PP_1616 – D-isomer specific 2-hydroxyacid dehydrogenase family protein in Pseudomonas putida

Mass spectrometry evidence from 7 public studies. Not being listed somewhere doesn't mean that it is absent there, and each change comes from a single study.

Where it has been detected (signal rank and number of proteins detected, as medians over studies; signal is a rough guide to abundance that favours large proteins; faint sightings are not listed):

- cultured cells; #620 of 1800 (7 studies, 500 to 1200)

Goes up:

- engineered Pseudomonas putida KT2440 strain 2162 cells | gacA deletion vs parent strain | 1.9× (n=4)
- Pseudomonas putida KT2440 wild-type cells carrying plasmid pTE518 | 2 g/L isoprenol vs glucose | 2× (n=2)

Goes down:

- cells of engineered Pseudomonas putida KT2440 strains | evolved strain LSM1 vs parental strain JE3692, both in glucose minimal medium | 1.5× (n=4)
- genome-reduced Pseudomonas putida KT2440 SEM1.4 cells grown on acetate minimal medium | acetate-evolved clone vs parental strain, both grown in 100 mM acetate | 1.7× (n=4)